**Transmembrane protein (CELE_T23G11.1) in Caenorhabditis elegans**

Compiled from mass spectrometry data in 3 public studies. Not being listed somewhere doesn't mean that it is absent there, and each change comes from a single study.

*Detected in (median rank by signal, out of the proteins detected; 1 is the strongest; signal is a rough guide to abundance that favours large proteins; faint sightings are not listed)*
• young adult | no. 2200 of 5400 (1 study)
• whole organism | no. 2700 of 5300 (1 study)
• whole animal | no. 4200 of 6000 (1 study)

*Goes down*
• cisplatin (300 ug/ml, 6 h) vs untreated, in sek-1 mutants — 1-day-old adult Caenorhabditis elegans sek-1 mutant worms — 1.9x (n=4)